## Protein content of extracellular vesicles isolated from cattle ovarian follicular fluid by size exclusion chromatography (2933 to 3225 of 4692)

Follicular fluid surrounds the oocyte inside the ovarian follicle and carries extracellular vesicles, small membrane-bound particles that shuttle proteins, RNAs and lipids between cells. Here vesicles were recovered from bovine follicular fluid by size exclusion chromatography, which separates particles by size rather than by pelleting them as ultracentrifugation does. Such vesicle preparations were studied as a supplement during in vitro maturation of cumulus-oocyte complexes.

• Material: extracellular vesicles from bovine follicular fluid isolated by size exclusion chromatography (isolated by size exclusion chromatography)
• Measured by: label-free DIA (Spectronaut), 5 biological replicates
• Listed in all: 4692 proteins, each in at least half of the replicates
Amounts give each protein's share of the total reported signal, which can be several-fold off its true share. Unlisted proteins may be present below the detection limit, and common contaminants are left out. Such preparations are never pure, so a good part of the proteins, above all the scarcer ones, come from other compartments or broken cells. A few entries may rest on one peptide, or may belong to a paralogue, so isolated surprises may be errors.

gene	protein	abundance (ppm)	detected in
CXorf38	Chromosome X CXorf38 homolog	31	5/5
PLXNB1	Plexin B1	31	5/5
INTS7	Integrator complex subunit 7	31	5/5
PANK4	4'-phosphopantetheine phosphatase	31	5/5
HAUS1	HAUS augmin like complex subunit 1	31	5/5
PDE12	Phosphodiesterase 12	31	5/5
TOR1A	Torsin	31	5/5
ADGRE5	Adhesion G protein-coupled receptor E5	31	5/5
CSNK2A2	Casein kinase 2 alpha 2	31	5/5
A0A4W2HU46	VOC domain-containing protein	31	5/5
GOSR1	Golgi SNAP receptor complex member 1	31	5/5
ACIN1	Apoptotic chromatin condensation inducer 1	31	5/5
MRI1	Methylthioribose-1-phosphate isomerase	31	5/5
TTC21B	Tetratricopeptide repeat domain 21B	31	5/5
OAT	Ornithine aminotransferase	31	5/5
DOCK6	Dedicator of cytokinesis 6	31	5/5
COL15A1	Collagen type XV alpha 1 chain	31	5/5
CUL4B	Cullin 4B	31	5/5
COMP	Cartilage oligomeric matrix protein	31	5/5
POLR3B	DNA-directed RNA polymerase subunit beta	31	5/5
RPTOR	Regulatory associated protein of MTOR complex 1	31	5/5
MIA3	MIA SH3 domain ER export factor 3	31	5/5
PRKDC	DNA-dependent protein kinase catalytic subunit	31	5/5
PLPBP	Pyridoxal phosphate homeostasis protein	31	5/5
GIPC1	GIPC PDZ domain containing family member 1	31	5/5
AP3B2	AP-3 complex subunit beta	31	5/5
DDX47	RNA helicase	31	5/5
VPS50	VPS50 subunit of EARP/GARPII complex	31	5/5
ULK1	non-specific serine/threonine protein kinase	31	5/5
UNC119B	Unc-119 lipid binding chaperone B	31	5/5
CCDC93	Coiled-coil domain-containing protein 93	31	5/5
CAPRIN1	Cell cycle associated protein 1	31	5/5
FYCO1	FYVE and coiled-coil domain containing 1	30	5/5
TTC28	Tetratricopeptide repeat domain 28	30	5/5
RAB3GAP1	Rab3 GTPase-activating protein catalytic subunit	30	5/5
METAP1	Methionine aminopeptidase	30	5/5
BTBD2	BTB domain containing 2	30	4/5
FBXO22	F-box protein 22	30	5/5
CRYBG3	Crystallin beta-gamma domain containing 3	30	5/5
IKBKG	Inhibitor of nuclear factor kappa B kinase regulatory subunit gamma	30	5/5
PDRG1	p53 and DNA damage-regulated protein 1	30	5/5
EHMT1	Euchromatic histone lysine methyltransferase 1	30	5/5
ABCF3	ATP binding cassette subfamily F member 3	30	5/5
FOXP1	Forkhead box P1	30	5/5
S100A4	S100 calcium binding protein A4	30	5/5
LRP5	Low-density lipoprotein receptor-related protein	30	5/5
P4HA1	procollagen-proline 4-dioxygenase	30	5/5
NUP205	Nucleoporin 205	30	5/5
TBL3	Transducin beta like 3	30	5/5
YIPF2	Protein YIPF	30	5/5
TBCE	Tubulin-specific chaperone E	30	4/5
KIDINS220	Kinase D interacting substrate 220	30	5/5
CUX1	Homeobox protein cut-like	30	5/5
CD109	CD109 molecule	30	5/5
GGA2	Glutamyl-tRNA synthetase 2, mitochondrial	30	5/5
UNC45A	RCC1 domain containing 1	30	5/5
CETN2	Centrin 2	30	5/5
HARS1	Histidine--tRNA ligase, cytoplasmic	30	5/5
LPCAT4	Lysophosphatidylcholine acyltransferase 4	30	5/5
GPC4	Glypican 4	30	5/5
LOC113901342	Activator of 90 kDa heat shock protein ATPase homolog 2	30	4/5
MAGI1	Membrane associated guanylate kinase, WW and PDZ domain containing 1	30	5/5
EMB	Embigin	30	5/5
PJA2	Praja ring finger ubiquitin ligase 2	30	5/5
SH3GLB2	SH3 domain containing GRB2 like, endophilin B2	30	5/5
BMP6	Bone morphogenetic protein 6	30	4/5
PRPF39	Pre-mRNA processing factor 39	30	5/5
SSC5D	Scavenger receptor cysteine rich family member with 5 domains	30	5/5
PLA2G4A	Phospholipase A2	30	5/5
CLEC11A	C-type lectin domain containing 11A	30	5/5
COG6	Conserved oligomeric Golgi complex subunit 6	30	5/5
NUP43	Nucleoporin 43	30	5/5
EXOSC8	Exosome component 8	30	5/5
PPP3R1	WD repeat domain 92	30	5/5
ERCC6L	ERCC excision repair 6 like, spindle assembly checkpoint helicase	30	5/5
NDRG1	N-myc downstream regulated 1	30	5/5
TMX2	Thioredoxin-related transmembrane protein 2	30	5/5
ACSF2	Acyl-CoA synthetase family member 2	30	5/5
TCAF1	TRPM8 channel-associated factor 1	30	5/5
STK10	non-specific serine/threonine protein kinase	30	3/5
PSD3	Pleckstrin and Sec7 domain containing 3	30	5/5
MARK2	non-specific serine/threonine protein kinase	30	5/5
SHMT2	Serine hydroxymethyltransferase	30	5/5
FAT1	FAT atypical cadherin 1	30	5/5
MFF	Mitochondrial fission factor	30	5/5
CSNK1D	Casein kinase 1 delta	30	5/5
PI4K2B	Phosphatidylinositol 4-kinase type 2	29	5/5
STIM1	Stromal interaction molecule 1	29	5/5
AHSA1	Activator of HSP90 ATPase activity 1	29	5/5
LGR4	Leucine rich repeat containing G protein-coupled receptor 4	29	5/5
METAP2	Methionine aminopeptidase 2	29	5/5
DUS3L	tRNA-dihydrouridine(47) synthase	29	5/5
EPHA5	receptor protein-tyrosine kinase	29	5/5
EHD4	EH domain containing 4	29	5/5
MBTPS1	Membrane bound transcription factor peptidase, site 1	29	5/5
TRMT2A	tRNA (uracil(54)-C(5))-methyltransferase	29	5/5
RELL1	RELT like 1	29	5/5
ITSN1	Intersectin 1	29	5/5
CADM4	Cell adhesion molecule 4	29	5/5
TBC1D9B	MRN complex interacting protein	29	5/5
GTF3C6	Ribosome production factor 2 homolog	29	5/5
ACAN	Aggrecan	29	5/5
MYL6B	Myosin light chain 6B	29	4/5
C9orf64	Queuosine 5'-phosphate N-glycosylase/hydrolase	29	5/5
SMARCD1	SWI/SNF related, matrix associated, actin dependent regulator of chromatin, subfamily d, member 1	29	5/5
TTC1	Tetratricopeptide repeat domain 1	29	5/5
TOM1	Target of myb1 membrane trafficking protein	29	5/5
PCID2	PCI domain-containing protein 2	29	5/5
FXR2	FMR1 autosomal homolog 2	29	5/5
WNT5A	Protein Wnt	29	5/5
COL1A2	Collagen type I alpha 2 chain	29	5/5
SRBD1	S1 RNA binding domain 1	29	5/5
LLGL1	LLGL scribble cell polarity complex component 1	29	5/5
BDH2	3-hydroxybutyrate dehydrogenase 2	29	5/5
PUF60	Poly(U)-binding-splicing factor PUF60	29	5/5
EXOC7	Exocyst complex component 7	29	5/5
PRRC2B	Proline rich coiled-coil 2B	29	5/5
DDR1	receptor protein-tyrosine kinase	29	5/5
USP39	Ubiquitin specific peptidase 39	29	5/5
CCDC22	Coiled-coil domain-containing protein 22	29	5/5
PDS5A	PDS5 cohesin associated factor A	29	5/5
RO60	Ro60, Y RNA binding protein	29	5/5
NUBP1	Cytosolic Fe-S cluster assembly factor NUBP1	29	5/5
SNW1	SNW domain-containing protein 1	29	5/5
ARSK	Arylsulfatase family member K	29	5/5
NOP10	Nucleolar protein 10	29	5/5
STRN	Striatin	29	5/5
SRRM2	Serine/arginine repetitive matrix 2	29	5/5
LIG1	DNA ligase	29	5/5
DYNLT1	Dynein light chain Tctex-type 1	29	5/5
PLK1	Serine/threonine-protein kinase PLK	29	5/5
USP15	Ubiquitin carboxyl-terminal hydrolase	29	4/5
LOC113898048	Uncharacterized LOC113898048	29	4/5
PIAS2	Protein inhibitor of activated STAT 2	29	4/5
MORF4L1	Mortality factor 4 like 1	29	5/5
ARMC6	Armadillo repeat containing 6	29	5/5
LPIN2	phosphatidate phosphatase	29	5/5
A0A4W2I5W5	SRCR domain-containing protein	29	4/5
TOMM34	Translocase of outer mitochondrial membrane 34	29	4/5
RBM17	Splicing factor 45	29	5/5
PLEK	Pleckstrin	29	5/5
DBR1	Debranching RNA lariats 1	29	5/5
SMAD1	Mothers against decapentaplegic homolog	29	5/5
RGS6	Regulator of G protein signaling 6	29	5/5
PLEKHA2	Pleckstrin homology domain containing A2	29	5/5
UBE2K	E2 ubiquitin-conjugating enzyme	29	5/5
DIS3L2	DIS3-like exonuclease 2	29	5/5
PPP4R2	Protein phosphatase 4 regulatory subunit 2	29	4/5
SEMA4C	Semaphorin 4C	29	5/5
DOK1	Docking protein 1	29	5/5
PIK3R2	Phosphoinositide-3-kinase regulatory subunit 2	29	5/5
CAB39	Calcium binding protein 39	28	5/5
DLL4	Delta-like protein	28	5/5
SARNP	SAP domain containing ribonucleoprotein	28	5/5
CDC5L	Cell division cycle 5 like	28	5/5
PIK3C3	Phosphatidylinositol 3-kinase catalytic subunit type 3	28	5/5
RAVER1	Ribonucleoprotein, PTB binding 1	28	5/5
METTL9	Methyltransferase like 9	28	4/5
FKBP3	peptidylprolyl isomerase	28	5/5
IDS	Iduronate 2-sulfatase	28	5/5
WAC	WW domain containing adaptor with coiled-coil	28	5/5
DLGAP4	DLG associated protein 4	28	5/5
TNC	Tenascin C	28	5/5
HMOX2	heme oxygenase (biliverdin-producing)	28	5/5
TPST2	Protein-tyrosine sulfotransferase	28	5/5
RRAD	GTP-binding protein	28	5/5
XPO4	Exportin 4	28	5/5
PSME3	Proteasome activator subunit 3	28	5/5
STX18	Syntaxin-18	28	5/5
MYL1	Myosin light chain 1	28	3/5
LNPK	Endoplasmic reticulum junction formation protein lunapark	28	5/5
TBL2	Transducin beta like 2	28	5/5
PHKB	Phosphorylase b kinase regulatory subunit	28	5/5
LTV1	Protein LTV1 homolog	28	5/5
F7	Coagulation factor VII	28	5/5
PCSK1	Neuroendocrine convertase 1	28	5/5
SPAST	Spastin	28	5/5
ADD1	Adducin 1	28	5/5
MBD1	Methyl-CpG binding domain protein 1	28	5/5
PPM1E	Protein phosphatase, Mg2+/Mn2+ dependent 1E	28	4/5
RAB31	RAB31, member RAS oncogene family	28	5/5
HBS1L	HBS1 like translational GTPase	28	5/5
HNRNPA0	Heterogeneous nuclear ribonucleoprotein A0	28	5/5
RAB27B	small monomeric GTPase	28	5/5
ARHGAP5	Rho GTPase activating protein 5	28	5/5
KATNB1	Katanin p80 WD40 repeat-containing subunit B1	28	5/5
RABEPK	Rab9 effector protein with kelch motifs	28	5/5
EIF4G3	Eukaryotic translation initiation factor 4 gamma 3	28	5/5
RALB	RAS like proto-oncogene B	28	5/5
ALG14	ALG14 UDP-N-acetylglucosaminyltransferase subunit	28	5/5
DPP9	Dipeptidyl peptidase 9	28	5/5
ZFR	Zinc finger RNA binding protein	28	5/5
MECP2	Methyl-CpG-binding protein 2	28	5/5
TRAPPC6B	Trafficking protein particle complex 6B	28	5/5
RMND5A	RING-type E3 ubiquitin transferase	28	5/5
FHIP2A	Family with sequence similarity 160 member B1	28	4/5
CTSA	Carboxypeptidase	28	5/5
SLC25A10	Solute carrier family 25 member 10	28	5/5
CAPRIN2	Caprin family member 2	28	5/5
RETSAT	Retinol saturase	28	5/5
RABGEF1	RAB guanine nucleotide exchange factor 1	28	4/5
GRHPR	Glyoxylate and hydroxypyruvate reductase	28	5/5
PHKA2	Phosphorylase b kinase regulatory subunit	28	5/5
LRRC41	Leucine-rich repeat-containing protein 41	28	5/5
SLC41A1	Solute carrier family 41 member	28	5/5
HERC2	HECT-type E3 ubiquitin transferase	28	5/5
FRYL	FRY like transcription coactivator	28	5/5
PDE8B	Phosphodiesterase	28	5/5
PARP14	Poly [ADP-ribose] polymerase	28	5/5
LOC113885608	WASH complex subunit 2-like	28	5/5
ERC1	ELKS/RAB6-interacting/CAST family member 1	28	5/5
LRP6	Low-density lipoprotein receptor-related protein	28	5/5
H6PD	SPRY domain-containing SOCS box protein 1	28	5/5
PHEX	Phosphate regulating endopeptidase homolog X-linked	28	5/5
RFFL	Ring finger and FYVE like domain containing E3 ubiquitin protein ligase	28	5/5
ARHGEF2	Rho guanine nucleotide exchange factor 2	28	5/5
PRNP	Major prion protein	28	5/5
TTC27	Tetratricopeptide repeat protein 27	28	4/5
PGK2	Phosphoglycerate kinase	28	4/5
PPP4R1	Protein phosphatase 4 regulatory subunit 1	28	5/5
ADO	2-aminoethanethiol dioxygenase	27	5/5
LOC113880713	Histone H2A	27	3/5
ERMP1	Endoplasmic reticulum metallopeptidase 1	27	5/5
EXOSC2	Ribosomal RNA-processing protein 4	27	5/5
RNF20	E3 ubiquitin protein ligase	27	5/5
ROCK2	Rho-associated protein kinase 2	27	5/5
INTS13	Integrator complex subunit 13	27	5/5
CIAO2A	Cytosolic iron-sulfur assembly component 2A	27	5/5
CPOX	coproporphyrinogen oxidase	27	5/5
NOSTRIN	Nitric oxide synthase trafficking	27	5/5
DUSP28	Dual specificity phosphatase 28	27	5/5
NRF1	Nuclear respiratory factor 1	27	4/5
KLC1	Kinesin light chain	27	5/5
PPM1B	protein-serine/threonine phosphatase	27	5/5
TRAF2	TNF receptor-associated factor	27	5/5
CHD1L	Chromodomain helicase DNA binding protein 1 like	27	4/5
SMUG1	Single-strand-selective monofunctional uracil-DNA glycosylase 1	27	5/5
TSKU	Tsukushi, small leucine rich proteoglycan	27	5/5
EXOC6B	Exocyst complex component	27	5/5
BOLA2B	BolA family member 2B	27	4/5
PALLD	Palladin, cytoskeletal associated protein	27	5/5
PKN2	protein kinase C	27	5/5
RAD51C	RAD51 paralog C	27	5/5
RCOR1	REST corepressor 1	27	5/5
USE1	Vesicle transport protein USE1	27	5/5
FGFRL1	Fibroblast growth factor receptor like 1	27	5/5
HTT	Huntingtin	27	5/5
BCLAF1	BCL2 associated transcription factor 1	27	5/5
PROZ	Protein Z, vitamin K dependent plasma glycoprotein	27	5/5
CRYL1	Crystallin lambda 1	27	5/5
ITFG1	Integrin alpha FG-GAP repeat containing 1	27	5/5
PIP4P1	Phosphatidylinositol-4,5-bisphosphate 4-phosphatase	27	5/5
BTD	Biotinidase	27	5/5
LOC113902481	Multidrug resistance-associated protein 4	27	5/5
GPAT4	Glycerol-3-phosphate acyltransferase 4	27	5/5
HGSNAT	Heparan-alpha-glucosaminide N-acetyltransferase	27	5/5
ANAPC1	Anaphase promoting complex subunit 1	27	5/5
WDR19	WD repeat domain 19	27	5/5
MOB1B	MOB kinase activator 1B	27	5/5
PPIL3	Peptidyl-prolyl cis-trans isomerase	27	5/5
TFIP11	Tuftelin-interacting protein 11	27	5/5
HERC1	HECT and RLD domain containing E3 ubiquitin protein ligase family member 1	27	5/5
SRPX	Sushi repeat containing protein X-linked	27	5/5
LOC113900493	Aflatoxin B1 aldehyde reductase member 3	27	4/5
ATR	Serine/threonine-protein kinase ATR	27	5/5
TPM2	Tropomyosin 2	27	5/5
A0A4W2I8V2	Chemokine interleukin-8-like domain-containing protein	27	5/5
ACTR1B	Actin related protein 1B	27	4/5
HMGB3	High mobility group box 3	27	5/5
KPNA2	Importin subunit alpha	27	5/5
SORBS3	Sorbin and SH3 domain containing 3	27	3/5
MED30	Mediator of RNA polymerase II transcription subunit 30	27	4/5
TUBGCP5	Gamma-tubulin complex component	27	5/5
KIF23	Kinesin-like protein	27	5/5
AIFM1	Apoptosis inducing factor mitochondria associated 1	27	5/5
ASPSCR1	ASPSCR1 tether for SLC2A4, UBX domain containing	27	5/5
KRR1	KRR1 small subunit processome component	27	5/5
RHOT1	Mitochondrial Rho GTPase	27	5/5
PRPF3	U4/U6 small nuclear ribonucleoprotein Prp3	27	5/5
PMF1	Polyamine modulated factor 1	27	5/5
AGO4	Protein argonaute-3	26	5/5
EIF2B3	Eukaryotic translation initiation factor 2B subunit gamma	26	5/5
CARM1	Histone-arginine methyltransferase CARM1	26	5/5
CENPC	Centromere protein C	26	4/5
SLC30A1	Solute carrier family 30 member 1	26	5/5
NUP214	Nucleoporin 214	26	5/5
ZNHIT2	Zinc finger HIT-type containing 2	26	4/5
MORC2	MORC family CW-type zinc finger 2	26	5/5
RAB2B	RAB2B, member RAS oncogene family	26	5/5
DCAF1	DDB1 and CUL4 associated factor 1	26	5/5
TMEFF1	Myb/SANT DNA binding domain containing 3	26	5/5
RXRB	Retinoid X receptor beta	26	5/5
SETD1A	SET domain containing 1A, histone lysine methyltransferase	26	5/5